**Chlorocebus sabaeus MRPS27, Mitochondrial ribosomal protein S27**

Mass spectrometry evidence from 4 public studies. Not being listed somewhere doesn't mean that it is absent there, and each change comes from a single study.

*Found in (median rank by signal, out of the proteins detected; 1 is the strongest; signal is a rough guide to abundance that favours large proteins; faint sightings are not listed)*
- COS-7 cells [#1300 of 7900 (1 study)]
- Vero E6 cells [#1200 of 5100 (2 studies, 860 to 1500)]
- Vero E6 cells (Chlorocebus sabaeus with Severe acute respiratory syndrome coronavirus 2) [#1400 of 4400 (3 studies, 1200 to 2100)]